## Compounds identified in hindgut samples of farmed Kyphosus vaigiensis on seaweed diets

Kyphosus vaigiensis is a herbivorous sea chub that relies on microbial fermentation in its hindgut to digest seaweed. These farmed fish were fed Sargassum (a brown seaweed), Gracilaria (a red seaweed) or a mix, and the diet groups are pooled here. Compounds in the hindgut samples were named by matching fragment spectra against reference libraries.

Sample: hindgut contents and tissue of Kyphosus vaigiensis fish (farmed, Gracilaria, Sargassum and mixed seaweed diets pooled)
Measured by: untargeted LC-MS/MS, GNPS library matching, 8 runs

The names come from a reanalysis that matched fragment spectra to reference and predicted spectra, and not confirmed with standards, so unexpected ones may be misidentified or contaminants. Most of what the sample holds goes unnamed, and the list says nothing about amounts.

molecule,runs seen in
Tryptophan,6/8
Tyrosine,6/8
Phenylalanine,4/8
Phenylalanyl-tryptophan,3/8
Riboflavin,2/8

The matched compounds are mainly aromatic amino acids, a Phe-Trp dipeptide and riboflavin.